## Sulfite reductase [NADPH] flavoprotein component (MET10), Saccharomyces cerevisiae [P39692]

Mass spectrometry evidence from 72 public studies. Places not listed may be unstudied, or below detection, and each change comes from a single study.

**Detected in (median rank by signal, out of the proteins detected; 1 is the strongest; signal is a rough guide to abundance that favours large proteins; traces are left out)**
• cultured cells — rank 720 of 3200 (63 studies, middle half 340 to 1400)
• yeast bread (Triticum aestivum with Saccharomyces cerevisiae) — rank 850 of 1400 (1 study)

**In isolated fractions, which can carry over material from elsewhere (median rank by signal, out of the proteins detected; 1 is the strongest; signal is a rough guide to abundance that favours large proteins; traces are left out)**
• cultured cells, ribosomes — rank 160 of 1900 (1 study)
• cultured cells, chromatin — rank 570 of 4600 (1 study)
• cultured cells, nucleus — rank 760 of 3300 (1 study)
• cultured cells, mitochondria — rank 980 of 4100 (1 study)

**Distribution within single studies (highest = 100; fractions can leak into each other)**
• fractions of cultured cells: whole 100, carbonate-washed membranes 24, crude membranes 20, ER membranes, Rtn1 immunoisolation 18

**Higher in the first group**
• wild-type Saccharomyces cerevisiae cells grown in SCD medium; rpn4 deletion vs wild type, both untreated: 2.7-fold (n=4)
• whole-cell extracts of Saccharomyces cerevisiae cells sorted by replicative age; replicatively aged vs young cells, both under caloric restriction: 3.6-fold (n=3)
• Saccharomyces cerevisiae cells; 2 h recovery vs YPE growth, wild type: 2-fold (n=3)
• Saccharomyces cerevisiae cells; PAN3 deletion vs wild type: 2-fold (n=4)
• Saccharomyces cerevisiae W303-derived yeast cells; pho81 deletion vs wild type, both under phosphate starvation: 2.5-fold (n=3)
• Saccharomyces cerevisiae W303-derived yeast cells; atg13 pho81 double deletion vs wild type, both under phosphate starvation: 2.2-fold (n=3)
• haploid Saccharomyces cerevisiae cells grown in SCD medium; antimycin A vs no antimycin A, 20 h glucose starvation: 1.5-fold (n=4)

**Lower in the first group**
• BY4741 yeast cells; NatA knockout vs wild type, both grown on glycerol: 2.4-fold (n=3)
• diploid SK1 budding yeast cells; 10 h vs 0 h in sporulation medium: 1.8-fold (n=3)
• exponentially growing Saccharomyces cerevisiae W303 cells in YEPD medium at 25 °C; ubc4 deletion vs wild type: 1.3-fold (n=3)
• Saccharomyces cerevisiae yeast cells grown in YPD medium; shaking vs static culture: 4.3-fold (n=3)
• Saccharomyces cerevisiae W303-derived yeast cells; atg13 deletion vs wild type, both under nitrogen starvation: 1.5-fold (n=3)
• Saccharomyces cerevisiae W303-derived yeast cells; atg13 pho81 double deletion vs wild type, both under nitrogen starvation: 1.6-fold (n=3)
• whole cells of Saccharomyces cerevisiae strain BY4741; oleate vs glucose as carbon source: 6.9-fold (n=4)
• haploid Saccharomyces cerevisiae cells grown in SCD medium; glucose starvation in SC medium for 20 h vs exponential growth in glucose medium: 1.8-fold (n=4)

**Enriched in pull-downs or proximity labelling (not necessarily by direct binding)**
• anti-HA pull-downs from Saccharomyces cerevisiae cell lysates; HA-PUB1 mutant N pull-down vs background control pull-down: 2.9-fold (n=5)
• anti-FLAG pull-downs from Saccharomyces cerevisiae cells; Taf2-Flag pull-down vs untagged strain: 3.2-fold (n=3)
• FTP affinity purifications from Saccharomyces cerevisiae cells; wild-type uS5-FTP pull-down vs FTP alone: quantified only in uS5 wild type (n=4)
• GFP-trap pull-downs from Saccharomyces cerevisiae W303 cells; Mcm4-GFP pull-down vs untagged control, both untreated: 2.7-fold (n=4)
• GFP-trap pull-downs from Saccharomyces cerevisiae W303 cells; Mcm4-GFP pull-down vs untagged control, both with MMS: 2.6-fold (n=3)

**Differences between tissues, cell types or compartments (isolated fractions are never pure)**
• Saccharomyces cerevisiae cells expressing Elo3 bait grown in SCD complete medium; Elo3-isolated ER membranes vs whole cell lysate: 2-fold lower (n=3)
• Saccharomyces cerevisiae cells expressing Rtn1 bait grown in SCD complete medium; Rtn1-isolated ER membranes vs whole cell lysate: 2.2-fold lower (n=3)